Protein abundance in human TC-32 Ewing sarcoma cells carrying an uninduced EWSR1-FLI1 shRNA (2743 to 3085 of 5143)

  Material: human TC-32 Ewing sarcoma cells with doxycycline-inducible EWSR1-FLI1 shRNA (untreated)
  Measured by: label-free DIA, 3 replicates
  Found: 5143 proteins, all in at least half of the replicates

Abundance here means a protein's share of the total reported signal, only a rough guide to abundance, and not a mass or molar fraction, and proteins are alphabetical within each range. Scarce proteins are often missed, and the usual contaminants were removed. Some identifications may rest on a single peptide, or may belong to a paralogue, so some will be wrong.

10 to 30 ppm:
  ABCC1, Multidrug resistance-associated protein 1
  ABHD12, Lysophosphatidylserine lipase ABHD12
  ABI1, Abl interactor 1
  ACAP2, Arf-GAP with coiled-coil, ANK repeat and PH domain-containing protein 2
  ACOT13, Acyl-coenzyme A thioesterase 13
  ACOX3, Peroxisomal acyl-coenzyme A oxidase 3
  ACSS2, Acetyl-coenzyme A synthetase, cytoplasmic
  ACTN2, Alpha-actinin-2
  ACTR1B, Beta-centractin
  ADAM10, Disintegrin and metalloproteinase domain-containing protein 10
  ADAMTS4, A disintegrin and metalloproteinase with thrombospondin motifs 4
  ADGRG2, Adhesion G-protein coupled receptor G2
  ADPGK, ADP-dependent glucokinase
  AFG2A, ATPase family gene 2 protein homolog A
  AGA, N(4)-(beta-N-acetylglucosaminyl)-L-asparaginase
  AGO2, Protein argonaute-2
  AK5, Adenylate kinase isoenzyme 5
  ALDH5A1, Succinate-semialdehyde dehydrogenase, mitochondrial
  ALG2, Alpha-1,3/1,6-mannosyltransferase ALG2
  ALG5, Dolichyl-phosphate beta-glucosyltransferase
  ANKRA2, Ankyrin repeat family A protein 2
  ANKRD17, Ankyrin repeat domain-containing protein 17
  AP1S1, AP-1 complex subunit sigma-1A
  APP, Amyloid-beta precursor protein
  ARF1, ADP-ribosylation factor 1
  ARFGAP1, ADP-ribosylation factor GTPase-activating protein 1
  ARFIP1, Arfaptin-1
  ARGLU1, Arginine and glutamate-rich protein 1
  ARL6IP5, PRA1 family protein 3
  ARMCX3, Armadillo repeat-containing X-linked protein 3
  ARPC5L, Actin-related protein 2/3 complex subunit 5-like protein
  ARPIN, Arpin
  ATG16L1, Autophagy-related protein 16-1
  ATP6V1D, V-type proton ATPase subunit D
  B2M, Beta-2-microglobulin
  BABAM1, BRISC and BRCA1-A complex member 1
  BCS1L, Mitochondrial chaperone BCS1
  BID, BH3-interacting domain death agonist
  BNIP1, Vesicle transport protein SEC20
  BOLA2, BolA-like protein 2
  BPHL, Serine hydrolase BPHL
  BRAT1, Integrator complex assembly factor BRAT1
  BRD2, Bromodomain-containing protein 2
  BTAF1, TATA-binding protein-associated factor 172
  C11orf54, Ester hydrolase C11orf54
  CACNA2D1, Voltage-dependent calcium channel subunit alpha-2/delta-1
  CASC3, Protein CASC3
  CASP7, Caspase-7
  CCDC28A, Coiled-coil domain-containing protein 28A
  CD163L1, Scavenger receptor cysteine-rich type 1 protein M160
  CDC123, Translation initiation factor eIF2 assembly protein
  CDC42BPA, Serine/threonine-protein kinase MRCK alpha
  CDCA7L, Cell division cycle-associated 7-like protein
  CDK16, Cyclin-dependent kinase 16
  CDK9, Cyclin-dependent kinase 9
  CEP250, Centrosome-associated protein CEP250
  CHID1, Chitinase domain-containing protein 1
  CHMP7, Charged multivesicular body protein 7
  CHPF, Chondroitin sulfate synthase 2
  CNBP, CCHC-type zinc finger nucleic acid binding protein
  CNOT10, CCR4-NOT transcription complex subunit 10
  CNOT2, CCR4-NOT transcription complex subunit 2
  CNTNAP1, Contactin-associated protein 1
  CPD, Carboxypeptidase D
  CRTAP, Cartilage-associated protein
  CSNK2A1, Casein kinase II subunit alpha
  CSTF2, Cleavage stimulation factor subunit 2
  CSTF2T, Cleavage stimulation factor subunit 2 tau variant
  CXADR, Coxsackievirus and adenovirus receptor
  CYB5R1, NADH-cytochrome b5 reductase 1
  DAG1, Dystroglycan 1
  DBT, Lipoamide acyltransferase component of branched-chain alpha-keto acid dehydrogenase complex, mitochondrial
  DCAF1, DDB1- and CUL4-associated factor 1
  DCAF7, DDB1- and CUL4-associated factor 7
  DCK, Deoxycytidine kinase
  DDX20, Probable ATP-dependent RNA helicase DDX20
  DDX28, Probable ATP-dependent RNA helicase DDX28
  DHPS, Deoxyhypusine synthase
  DHTKD1, 2-oxoadipate dehydrogenase complex component E1
  DLG1, Disks large homolog 1
  DLGAP5, Disks large-associated protein 5
  DOCK1, Dedicator of cytokinesis protein 1
  DPM1, Dolichol-phosphate mannosyltransferase subunit 1
  DPP9, Dipeptidyl peptidase 9
  DRAP1, Dr1-associated corepressor
  DTD1, D-aminoacyl-tRNA deacylase 1
  DUS3L, tRNA-dihydrouridine(47) synthase [NAD(P)(+)]-like
  ECD, Protein ecdysoneless homolog
  ECSIT, Evolutionarily conserved signaling intermediate in Toll pathway, mitochondrial
  EDEM3, ER degradation-enhancing alpha-mannosidase-like protein 3
  EEFSEC, Selenocysteine-specific elongation factor
  ELMO1, Engulfment and cell motility protein 1
  EMC2, ER membrane protein complex subunit 2
  EMG1, Ribosomal RNA small subunit methyltransferase NEP1
  ENDOG, Endonuclease G, mitochondrial
  EPHA2, Ephrin type-A receptor 2
  ERGIC1, Endoplasmic reticulum-Golgi intermediate compartment protein 1
  ERGIC3, Endoplasmic reticulum-Golgi intermediate compartment protein 3
  EXOC2, Exocyst complex component 2
  EXOC3, Exocyst complex component 3
  EXOC5, Exocyst complex component 5
  EXOSC1, Exosome complex component CSL4
  EXOSC4, Exosome complex component RRP41
  EXOSC5, Exosome complex component RRP46
  FAHD1, Oxaloacetate tautomerase FAHD1, mitochondrial
  FAM50A, Protein FAM50A
  FASTKD2, FAST kinase domain-containing protein 2, mitochondrial
  FBN1, Fibrillin-1
  FIP1L1, Pre-mRNA 3'-end-processing factor FIP1
  FIS1, Mitochondrial fission 1 protein
  FMR1, Fragile X messenger ribonucleoprotein 1
  FNTB, Protein farnesyltransferase subunit beta
  GABPA, GA-binding protein alpha chain
  GDAP1, Ganglioside-induced differentiation-associated protein 1
  GGPS1, Geranylgeranyl pyrophosphate synthase
  GMDS, GDP-mannose 4,6 dehydratase
  GMFB, Glia maturation factor beta
  GMPPA, Mannose-1-phosphate guanylyltransferase regulatory subunit alpha
  GOLGA2, Golgin subfamily A member 2
  GOLGA3, Golgin subfamily A member 3
  GPATCH8, G patch domain-containing protein 8
  GRIPAP1, GRIP1-associated protein 1
  GSPT2, Eukaryotic peptide chain release factor GTP-binding subunit ERF3B
  GYG2, Glycogenin-2
  H1-4, Histone H1.4
  H2AC21, Histone H2A type 2-B
  H6PD, GDH/6PGL endoplasmic bifunctional protein
  HAS1, Hyaluronan synthase 1
  HELLS, Lymphoid-specific helicase
  HEXA, Beta-hexosaminidase subunit alpha
  HEXIM1, Protein HEXIM1
  HKDC1, Hexokinase HKDC1
  IDH3G, Isocitrate dehydrogenase [NAD] subunit gamma, mitochondrial
  IGBP1, Immunoglobulin-binding protein 1
  INPP5D, Phosphatidylinositol 3,4,5-trisphosphate 5-phosphatase 1
  INTS6, Integrator complex subunit 6
  IPO11, Importin-11
  IPO8, Importin-8
  IRAK4, Interleukin-1 receptor-associated kinase 4
  IRF3, Interferon regulatory factor 3
  IRGQ, Immunity-related GTPase family Q protein
  ITSN1, Intersectin-1
  JAM3, Junctional adhesion molecule C
  KCNB1, Potassium voltage-gated channel subfamily B member 1
  KIDINS220, Kinase D-interacting substrate of 220 kDa
  KIF1B, Kinesin-like protein KIF1B
  KIF2C, Kinesin-like protein KIF2C
  KIFBP, KIF-binding protein
  KIFC1, Kinesin-like protein KIFC1
  KMT2C, Histone-lysine N-methyltransferase 2C
  KRI1, Protein KRI1 homolog
  KRR1, KRR1 small subunit processome component homolog
  LACTB2, Endoribonuclease LACTB2
  LCLAT1, Lysocardiolipin acyltransferase 1
  LCMT1, Leucine carboxyl methyltransferase 1
  LEMD2, LEM domain-containing protein 2
  LEMD3, Inner nuclear membrane protein Man1
  LIN7C, Protein lin-7 homolog C
  LMCD1, LIM and cysteine-rich domains protein 1
  LSG1, Large subunit GTPase 1 homolog
  LTV1, Protein LTV1 homolog
  LYRM7, Complex III assembly factor LYRM7
  MAGED1, Melanoma-associated antigen D1
  MAK16, Protein MAK16 homolog
  MAN2A1, Alpha-mannosidase 2
  MAP2K4, Dual specificity mitogen-activated protein kinase kinase 4
  MAP3K20, Mitogen-activated protein kinase kinase kinase 20
  MAP3K21, Mitogen-activated protein kinase kinase kinase 21
  MAP7D3, MAP7 domain-containing protein 3
  MAPK8IP3, C-Jun-amino-terminal kinase-interacting protein 3
  MARCHF5, E3 ubiquitin-protein ligase MARCHF5
  MARK2, Serine/threonine-protein kinase MARK2
  MAST4, Microtubule-associated serine/threonine-protein kinase 4
  MED23, Mediator of RNA polymerase II transcription subunit 23
  METTL16, RNA N(6)-adenosine-methyltransferase METTL16
  MORC2, ATPase MORC2
  MPP1, 55 kDa erythrocyte membrane protein
  MRPL40, Large ribosomal subunit protein mL40
  MRPL41, Large ribosomal subunit protein mL41
  MRPL43, Large ribosomal subunit protein mL43
  MRPS10, Small ribosomal subunit protein uS10m
  MRPS11, Small ribosomal subunit protein uS11m
  MRPS14, Small ribosomal subunit protein uS14m
  MRPS25, Small ribosomal subunit protein mS25
  MRRF, Ribosome-recycling factor, mitochondrial
  MTA1, Metastasis-associated protein MTA1
  MTMR1, Phosphatidylinositol-3-phosphate phosphatase MTMR1
  MXRA7, Matrix-remodeling-associated protein 7
  MYLK, Myosin light chain kinase, smooth muscle
  NAV1, Neuron navigator 1
  NCAM2, Neural cell adhesion molecule 2
  NDC1, Nucleoporin NDC1
  NDUFA8, NADH dehydrogenase [ubiquinone] 1 alpha subcomplex subunit 8
  NDUFAB1, Acyl carrier protein, mitochondrial
  NDUFB6, NADH dehydrogenase [ubiquinone] 1 beta subcomplex subunit 6
  NEK7, Serine/threonine-protein kinase Nek7
  NFIX, Nuclear factor 1 X-type
  NFU1, NFU1 iron-sulfur cluster scaffold homolog, mitochondrial
  NGDN, Neuroguidin
  NHERF2, Na(+)/H(+) exchange regulatory cofactor NHE-RF2
  NIBAN2, Protein Niban 2
  NIPSNAP3A, Protein NipSnap homolog 3A
  NPAT, Protein NPAT
  NT5DC2, 5'-nucleotidase domain-containing protein 2
  NUBP1, Cytosolic Fe-S cluster assembly factor NUBP1
  NUBP2, Cytosolic Fe-S cluster assembly factor NUBP2
  NUDCD3, NudC domain-containing protein 3
  NUDT2, Bis(5'-nucleosyl)-tetraphosphatase [asymmetrical]
  NUP35, Nucleoporin NUP35
  NUP37, Nucleoporin Nup37
  OAS3, 2'-5'-oligoadenylate synthase 3
  OSTC, Oligosaccharyltransferase complex subunit OSTC
  PALB2, Partner and localizer of BRCA2
  PARVA, Alpha-parvin
  PDE3A, cGMP-inhibited 3',5'-cyclic phosphodiesterase 3A
  PDXDC1, Pyridoxal-dependent decarboxylase domain-containing protein 1
  PECAM1, Platelet endothelial cell adhesion molecule
  PEF1, Peflin
  PEG10, Retrotransposon-derived protein PEG10
  PFDN5, Prefoldin subunit 5
  PIP4K2B, Phosphatidylinositol 5-phosphate 4-kinase type-2 beta
  PIP4K2C, Phosphatidylinositol 5-phosphate 4-kinase type-2 gamma
  PITHD1, PITH domain-containing protein 1
  PIWIL1, Piwi-like protein 1
  PLBD2, Putative phospholipase B-like 2
  PLOD2, Procollagen-lysine,2-oxoglutarate 5-dioxygenase 2
  PNKP, Bifunctional polynucleotide phosphatase/kinase
  POLR1G, DNA-directed RNA polymerase I subunit RPA34
  PPIH, Peptidyl-prolyl cis-trans isomerase H
  PPIL4, Peptidyl-prolyl cis-trans isomerase-like 4
  PPIP5K2, Inositol hexakisphosphate and diphosphoinositol-pentakisphosphate kinase 2
  PPOX, Protoporphyrinogen oxidase
  PPP1R9B, Neurabin-2
  PPP2R1B, Serine/threonine-protein phosphatase 2A 65 kDa regulatory subunit A beta isoform
  PPP2R5C, Serine/threonine-protein phosphatase 2A 56 kDa regulatory subunit gamma isoform
  PRC1, Protein regulator of cytokinesis 1
  PRKAR2B, cAMP-dependent protein kinase type II-beta regulatory subunit
  PRNP, Major prion protein
  PRPSAP1, Phosphoribosyl pyrophosphate synthase-associated protein 1
  PRUNE1, Exopolyphosphatase PRUNE1
  PSME4, Proteasome activator complex subunit 4
  PSMF1, Proteasome inhibitor PI31 subunit
  PSMG2, Proteasome assembly chaperone 2
  PTDSS1, Phosphatidylserine synthase 1
  PTGR1, Prostaglandin reductase 1
  PTK2B, Protein-tyrosine kinase 2-beta
  PUM1, Pumilio homolog 1
  PUM2, Pumilio homolog 2
  PYCARD, Apoptosis-associated speck-like protein containing a CARD
  QRICH1, Transcriptional regulator QRICH1
  QTRT2, Queuine tRNA-ribosyltransferase accessory subunit 2
  RAB11B, Ras-related protein Rab-11B
  RAB11FIP1, Rab11 family-interacting protein 1
  RAB23, Ras-related protein Rab-23
  RAB43, Ras-related protein Rab-43
  RAB4A, Ras-related protein Rab-4A
  RABGAP1L, Rab GTPase-activating protein 1-like
  RALA, Ras-related protein Ral-A
  RANBP9, Ran-binding protein 9
  RAP1GAP, Rap1 GTPase-activating protein 1
  RAPGEF6, Rap guanine nucleotide exchange factor 6
  RHEB, GTP-binding protein Rheb
  RIPK1, Receptor-interacting serine/threonine-protein kinase 1
  RMDN3, Regulator of microtubule dynamics protein 3
  RNASEH2B, Ribonuclease H2 subunit B
  RPP38, Ribonuclease P protein subunit p38
  RPRD1A, Regulation of nuclear pre-mRNA domain-containing protein 1A
  SAFB2, Scaffold attachment factor B2
  SASH1, SAM and SH3 domain-containing protein 1
  SBDS, Ribosome maturation protein SBDS
  SCAF4, SR-related and CTD-associated factor 4
  SCAMP1, Secretory carrier-associated membrane protein 1
  SDAD1, Protein SDA1 homolog
  SDC2, Syndecan-2
  SEC11A, Signal peptidase complex catalytic subunit SEC11A
  SEPTIN5, Septin-5
  SH3PXD2B, SH3 and PX domain-containing protein 2B
  SIGMAR1, Sigma non-opioid intracellular receptor 1
  SIRPA, Tyrosine-protein phosphatase non-receptor type substrate 1
  SLC25A10, Mitochondrial dicarboxylate carrier
  SLC25A13, Electrogenic aspartate/glutamate antiporter SLC25A13, mitochondrial
  SMN1, Survival motor neuron protein
  SNTB2, Beta-2-syntrophin
  SNX12, Sorting nexin-12
  SOD1, Superoxide dismutase [Cu-Zn]
  SPAG7, Sperm-associated antigen 7
  SPCS1, Signal peptidase complex subunit 1
  SREK1, Splicing regulatory glutamine/lysine-rich protein 1
  SRGAP2, SLIT-ROBO Rho GTPase-activating protein 2
  SRP19, Signal recognition particle 19 kDa protein
  SSU72, RNA polymerase II subunit A C-terminal domain phosphatase SSU72
  STAM2, Signal transducing adapter molecule 2
  STRN4, Striatin-4
  SYNE3, Nesprin-3
  TAP1, Antigen peptide transporter 1
  TAPBP, Tapasin
  TBC1D13, TBC1 domain family member 13
  TELO2, Telomere length regulation protein TEL2 homolog
  TFB2M, Dimethyladenosine transferase 2, mitochondrial
  TFIP11, Tuftelin-interacting protein 11
  THBS1, Thrombospondin-1
  TIGAR, Fructose-2,6-bisphosphatase TIGAR
  TMED7, Transmembrane emp24 domain-containing protein 7
  TMX2, Thioredoxin-related transmembrane protein 2
  TOE1, Target of EGR1 protein 1
  TONSL, Tonsoku-like protein
  TP53BP2, Apoptosis-stimulating of p53 protein 2
  TP53RK, EKC/KEOPS complex subunit TP53RK
  TRAPPC3, Trafficking protein particle complex subunit 3
  TRAPPC4, Trafficking protein particle complex subunit 4
  TTC14, Tetratricopeptide repeat protein 14
  TXNDC12, Thioredoxin domain-containing protein 12
  TXNL4A, Thioredoxin-like protein 4A
  TXNRD2, Thioredoxin reductase 2, mitochondrial
  UBAP2, Ubiquitin-associated protein 2
  UBE2C, Ubiquitin-conjugating enzyme E2 C
  UBE2D3, Ubiquitin-conjugating enzyme E2 D3
  UBQLN1, Ubiquilin-1
  UBXN6, UBX domain-containing protein 6
  UCHL3, Ubiquitin carboxyl-terminal hydrolase isozyme L3
  UCK2, Uridine-cytidine kinase 2
  UFSP2, Ufm1-specific protease 2
  UTP14A, U3 small nucleolar RNA-associated protein 14 homolog A
  UTP25, U3 small nucleolar RNA-associated protein 25 homolog
  VAV3, Guanine nucleotide exchange factor VAV3
  VPS18, Vacuolar protein sorting-associated protein 18 homolog
  VPS28, Vacuolar protein sorting-associated protein 28 homolog
  VPS36, Vacuolar protein-sorting-associated protein 36
  VPS39, Vam6/Vps39-like protein
  VPS51, Vacuolar protein sorting-associated protein 51 homolog
  VPS52, Vacuolar protein sorting-associated protein 52 homolog
  WDR44, WD repeat-containing protein 44
  WDR45, WD repeat domain phosphoinositide-interacting protein 4
  XRCC1, DNA repair protein XRCC1
  YPEL5, Protein yippee-like 5
  YTHDC1, YTH domain-containing protein 1
  YY1, Transcriptional repressor protein YY1
  ZFYVE16, Zinc finger FYVE domain-containing protein 16
  ZMYM3, Zinc finger MYM-type protein 3
  ZMYND11, Zinc finger MYND domain-containing protein 11
  ZNF148, Zinc finger protein 148
  ZNF622, Cytoplasmic 60S subunit biogenesis factor ZNF622
  ZRANB2, Zinc finger Ran-binding domain-containing protein 2